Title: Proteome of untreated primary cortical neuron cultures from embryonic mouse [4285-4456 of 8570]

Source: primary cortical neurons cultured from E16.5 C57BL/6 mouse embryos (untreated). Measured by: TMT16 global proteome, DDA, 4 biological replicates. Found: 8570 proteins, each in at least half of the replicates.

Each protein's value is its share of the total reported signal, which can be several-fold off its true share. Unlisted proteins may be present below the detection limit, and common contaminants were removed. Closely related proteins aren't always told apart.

rank	symbol	accession	name	share (ppm)
4285	Bckdk	O55028	Branched-chain alpha-ketoacid dehydrogenase kinase	50
4286	Hexim1	Q8R409	Protein HEXIM1	50
4287	Mapkapk5	O54992	MAP kinase-activated protein kinase 5	50
4288	Zhx2	Q8C0C0	Zinc fingers and homeoboxes protein 2	50
4289	Rundc3b	Q6PDC0	RUN domain-containing protein 3B	50
4290	B4galnt4	Q766D5	N-acetyl-beta-glucosaminyl-glycoprotein 4-beta-N-acetylgalactosaminyltransferase 1	50
4291	Tcp11l1	Q8BTG3	T-complex protein 11-like protein 1	50
4292	Hcn2	O88703	Potassium/sodium hyperpolarization-activated cyclic nucleotide-gated channel 2	50
4293	Grwd1	Q810D6	Glutamate-rich WD repeat-containing protein 1	50
4294	Ndufa3	Q9CQ91	NADH dehydrogenase [ubiquinone] 1 alpha subcomplex subunit 3	50
4295	Stard3nl	Q9DCI3	STARD3 N-terminal-like protein	50
4296	Ndufs6	P52503	NADH dehydrogenase [ubiquinone] iron-sulfur protein 6, mitochondrial	50
4297	Clip4	Q8CI96	CAP-Gly domain-containing linker protein 4	50
4298	Fgfr1op2	Q9CRA9	FGFR1 oncogene partner 2 homolog	50
4299	Afg2b	A0A7N9VSG0	ATPase family gene 2 protein homolog B	50
4300	5730455P16Rik	Q9CYI0	Protein Njmu-R1	50
4301	Ciao3	Q7TMW6	Cytosolic iron-sulfur assembly component 3	50
4302	Ppp1r37	Q8BKR5	Protein phosphatase 1 regulatory subunit 37	50
4303	Apip	Q9WVQ5	Methylthioribulose-1-phosphate dehydratase	50
4304	Igsf21	Q7TNR6	Immunoglobulin superfamily member 21	50
4305	Palld	Q9ET54	Palladin	50
4306	Clcn7	O70496	H(+)/Cl(-) exchange transporter 7	50
4307	Acbd5	Z4YM84	Acyl-CoA-binding domain-containing protein 5	50
4308	Lonrf2	F6ZE64	LON peptidase N-terminal domain and ring finger 2	50
4309	Mtss1	Q8R1S4	Protein MTSS 1	50
4310	Pin4	Q9CWW6	Peptidyl-prolyl cis-trans isomerase NIMA-interacting 4	50
4311	Trak1	Q6PD31	Trafficking kinesin-binding protein 1	50
4312	Gyg1	Q9R062	Glycogenin-1	50
4313	Slitrk5	Q810B7	SLIT and NTRK-like protein 5	50
4314	Bms1	Q6PGF5	BMS1 homolog, ribosome assembly protein (Yeast)	50
4315	Nop9	Q8BMC4	Nucleolar protein 9	50
4316	Pcsk1n	Q9QXV0	ProSAAS	50
4317	Prkcz	Q02956	Protein kinase C zeta type	50
4318	Tmod3	Q9JHJ0	Tropomodulin-3	50
4319	Zfand5	O88878	AN1-type zinc finger protein 5	50
4320	Pik3r2	O08908	Phosphatidylinositol 3-kinase regulatory subunit beta	50
4321	Cyb5b	Q9CQX2	Cytochrome b5 type B	49
4322	Suox	Q8R086	Sulfite oxidase, mitochondrial	49
4323	Uxs1	Q91XL3	UDP-glucuronic acid decarboxylase 1	49
4324	Scarb2	O35114	Lysosome membrane protein 2	49
4325	Uqcc2	Q9CQY6	Ubiquinol-cytochrome c reductase complex assembly factor 2	49
4326	Zer1	Q80ZJ6	Protein zer-1 homolog	49
4327	Tnrc18	Q80WC3	Trinucleotide repeat-containing gene 18 protein	49
4328	Smg7	Q5RJH6	Nonsense-mediated mRNA decay factor SMG7	49
4329	Tor1aip1	Q921T2	Torsin-1A-interacting protein 1	49
4330	Tmem209	Q8BRG8	Transmembrane protein 209	49
4331	Slc27a3	O88561	Long-chain fatty acid transport protein 3	49
4332	Hax1	O35387	HCLS1-associated protein X-1	49
4333	Sorl1	O88307	Sortilin-related receptor	49
4334	Arl2	Q9D0J4	ADP-ribosylation factor-like protein 2	49
4335	Tdrd7	Q8K1H1	Tudor domain-containing protein 7	49
4336	Gdpd5	Q640M6	Glycerophosphodiester phosphodiesterase domain-containing protein 5	49
4337	Rufy1	Q8BIJ7	RUN and FYVE domain-containing protein 1	49
4338	Stx7	O70439	Syntaxin-7	49
4339	Cpeb2	Q812E0	Cytoplasmic polyadenylation element-binding protein 2	49
4340	Arf4	P61750	ADP-ribosylation factor 4	49
4341	Ddx52	Q8K301	Probable ATP-dependent RNA helicase DDX52	49
4342	Slc24a3	Q99PD7	Sodium/potassium/calcium exchanger 3	49
4343	Retreg2	Q6NS82	Reticulophagy regulator 2	49
4344	Slc39a11	Q8BWY7	Zinc transporter ZIP11	49
4345	Slc24a4	Q8CGQ8	Sodium/potassium/calcium exchanger 4	49
4346	Osbpl10	S4R1M9	Oxysterol-binding protein-related protein 10	49
4347	Podxl2	Q8CAE9	Podocalyxin-like protein 2	49
4348	Cnpy3	Q9DAU1	Protein canopy homolog 3	49
4349	Mrps14	Q9CR88	Small ribosomal subunit protein uS14m	49
4350	Ripor2	Q80U16	Rho family-interacting cell polarization regulator 2	49
4351	Snx14	Q8BHY8	Sorting nexin-14	49
4352	Olfm3	P63056	Noelin-3	49
4353	Rabggtb	P53612	Geranylgeranyl transferase type-2 subunit beta	49
4354	Armh3	Q6PD19	Armadillo-like helical domain-containing protein 3	49
4355	Sdc2	P43407	Syndecan-2	49
4356	Slc6a9	P28571	Sodium- and chloride-dependent glycine transporter 1	49
4357	Nop53	Q8BK35	Ribosome biogenesis protein NOP53	49
4358	Frs2	Q8C180	Fibroblast growth factor receptor substrate 2	49
4359	Snx11	Q91WL6	Sorting nexin-11	49
4360	Pcna	P17918	Proliferating cell nuclear antigen	49
4361	Herc4	Q6PAV2	Probable E3 ubiquitin-protein ligase HERC4	49
4362	Rusf1	Q91W34	RUS family member 1	49
4363	Tango2	P54797	Transport and Golgi organization 2 homolog	49
4364	Cpox	P36552	Oxygen-dependent coproporphyrinogen-III oxidase, mitochondrial	49
4365	Trim35	Q8C006	E3 ubiquitin-protein ligase TRIM35	49
4366	Mcm3ap	Q9WUU9	Germinal-center associated nuclear protein	49
4367	Cox6a1	P43024	Cytochrome c oxidase subunit 6A1, mitochondrial	49
4368	Gdpgp1	Q3TLS3	GDP-D-glucose phosphorylase 1	49
4369	Coq6	Q8R1S0	Ubiquinone biosynthesis monooxygenase COQ6, mitochondrial	49
4370	Wdr36	Q3TA68	WD repeat domain 36	49
4371	Dpm1	O70152	Dolichol-phosphate mannosyltransferase subunit 1	49
4372	Lhpp	Q9D7I5	Phospholysine phosphohistidine inorganic pyrophosphate phosphatase	49
4373	Sowahc	Q8C0J6	Ankyrin repeat domain-containing protein SOWAHC	49
4374	Efnb1	P52795	Ephrin-B1	49
4375	Mrps11	Q9DCA2	Small ribosomal subunit protein uS11m	48
4376	Arl8a	Q8VEH3	ADP-ribosylation factor-like protein 8A	48
4377	Prdx4	O08807	Peroxiredoxin-4	48
4378	Jph4	Q80WT0	Junctophilin-4	48
4379	Pkia	P63248	cAMP-dependent protein kinase inhibitor alpha	48
4380	Atp8a2	P98200	Phospholipid-transporting ATPase IB	48
4381	Rtn4ip1	Q924D0	NAD(P)H oxidoreductase RTN4IP1, mitochondrial	48
4382	Fam117b	Q3U3E2	Protein FAM117B	48
4383	Crnkl1	P63154	Crooked neck-like protein 1	48
4384	Ark2n	Q8BH50	Protein ARK2N	48
4385	Emc2	Q9CRD2	ER membrane protein complex subunit 2	48
4386	Setdb1	O88974	Histone-lysine N-methyltransferase SETDB1	48
4387	Fis1	Q9CQ92	Mitochondrial fission 1 protein	48
4388	Nfib	P97863	Nuclear factor 1 B-type	48
4389	Sts	P50427	Steryl-sulfatase	48
4390	GOLGA7B	Q9D428	Golgin subfamily A member 7B	48
4391	Sdr39u1	Q5M8N4	Epimerase family protein SDR39U1	48
4392	Rtn4r	Q99PI8	Reticulon-4 receptor	48
4393	Tubg1/Tubg2	P83887	Tubulin gamma-1 chain	48
4394	Mb21d2	Q8C525	Nucleotidyltransferase MB21D2	48
4395	Cpne8	Q9DC53	Copine-8	48
4396	Slc7a5	Q9Z127	Large neutral amino acids transporter small subunit 1	48
4397	Mtmr12	Q80TA6	Myotubularin-related protein 12	48
4398	Mepce	Q8K3A9	7SK snRNA methylphosphate capping enzyme	48
4399	Gmppb	Q8BTZ7	Mannose-1-phosphate guanylyltransferase catalytic subunit beta	48
4400	Gtf3c2	Q8BL74	General transcription factor 3C polypeptide 2	48
4401	Ube2j1	Q9JJZ4	Ubiquitin-conjugating enzyme E2 J1	48
4402	Opa3	Q505D7	Optic atrophy 3 protein homolog	48
4403	Prcc	Q9EQC8	Papillary Renal Cell carcinoma (Translocation-associated)	48
4404	Gbe1	Q9D6Y9	1,4-alpha-glucan-branching enzyme	48
4405	Tab3	Q571K4	TGF-beta-activated kinase 1 and MAP3K7-binding protein 3	48
4406	Nmd3	Q99L48	60S ribosomal export protein NMD3	48
4407	Zfp292	Q9Z2U2	Zinc finger protein 292	48
4408	Abca2	P41234	ATP-binding cassette sub-family A member 2	48
4409	Cntn4	Q69Z26	Contactin-4	48
4410	Ifrd1	P19182	Interferon-related developmental regulator 1	48
4411	Decr1	Q9CQ62	2,4-dienoyl-CoA reductase [(3E)-enoyl-CoA-producing], mitochondrial	48
4412	Spag7	Q7TNE3	Sperm-associated antigen 7	48
4413	Mlf2	Q99KX1	Myeloid leukemia factor 2	48
4414	Srfbp1	Q9CZ91	Serum response factor-binding protein 1	48
4415	Pip4p1	Q3TWL2	Type 1 phosphatidylinositol 4,5-bisphosphate 4-phosphatase	48
4416	Hsdl2	Q2TPA8	Hydroxysteroid dehydrogenase-like protein 2	48
4417	Nelfe	P19426	Negative elongation factor E	48
4418	Slc25a16	Q8C0K5	Solute carrier family 25 member 16	48
4419	Chpf	Q6IQX7	Chondroitin sulfate synthase 2	48
4420	Ptrh2	Q8R2Y8	Peptidyl-tRNA hydrolase 2, mitochondrial	48
4421	Larp6	Q8BN59	La-related protein 6	48
4422	Isca2	Q9DCB8	Iron-sulfur cluster assembly 2 homolog, mitochondrial	48
4423	Nup107	Q8BH74	Nuclear pore complex protein Nup107	48
4424	Mcm3	P25206	DNA replication licensing factor MCM3	48
4425	Cbx8	Q9QXV1	Chromobox protein homolog 8	48
4426	Mpc1	P63030	Mitochondrial pyruvate carrier 1	48
4427	Mt3	P28184	Metallothionein-3	48
4428	Camk1	Q91YS8	Calcium/calmodulin-dependent protein kinase type 1	48
4429	Samd4b	Q80XS6	Protein Smaug homolog 2	48
4430	Uhrf2	Q7TMI3	E3 ubiquitin-protein ligase UHRF2	48
4431	Tnpo2	Q99LG2	Transportin-2	48
4432	Adcy1	O88444	Adenylate cyclase type 1	48
4433	Timm29	Q8BGX2	Mitochondrial import inner membrane translocase subunit Tim29	48
4434	Acy1	Q99JW2	Aminoacylase-1	48
4435	Cdh9	P70407	Cadherin-9	48
4436	Gfus	P23591	GDP-L-fucose synthase	48
4437	Ssh1	Q76I79	Protein phosphatase Slingshot homolog 1	48
4438	Map7	O88735	Ensconsin	48
4439	Tle5	P63002	TLE family member 5	47
4440	Spred3	Q6P6N5	Sprouty-related, EVH1 domain-containing protein 3	47
4441	Arg2	O08691	Arginase-2, mitochondrial	47
4442	Lix1l	Q8BQ89	LIX1-like protein	47
4443	Zfyve26	Q5DU37	Zinc finger FYVE domain-containing protein 26	47
4444	Osgep	Q8BWU5	tRNA N6-adenosine threonylcarbamoyltransferase	47
4445	Ankhd1	E9Q1M6	Ankyrin repeat and KH domain containing 1	47
4446	Emc4	Q9CZX9	ER membrane protein complex subunit 4	47
4447	Phax	Q9JJT9	Phosphorylated adapter RNA export protein	47
4448	Plcd1	Q8R3B1	1-phosphatidylinositol 4,5-bisphosphate phosphodiesterase delta-1	47
4449	Ctsl	P06797	Procathepsin L	47
4450	Nrbf2	Q8VCQ3	Nuclear receptor-binding factor 2	47
4451	Mrpl49	Q9CQ40	Large ribosomal subunit protein mL49	47
4452	Dennd5b	A2RSQ0	DENN domain-containing protein 5B	47
4453	Aga	Q64191	N(4)-(beta-N-acetylglucosaminyl)-L-asparaginase	47
4454	Ostf1	Q62422	Osteoclast-stimulating factor 1	47
4455	Cstf1	Q99LC2	Cleavage stimulation factor subunit 1	47
4456	Grin2a	P35436	Glutamate receptor ionotropic, NMDA 2A	47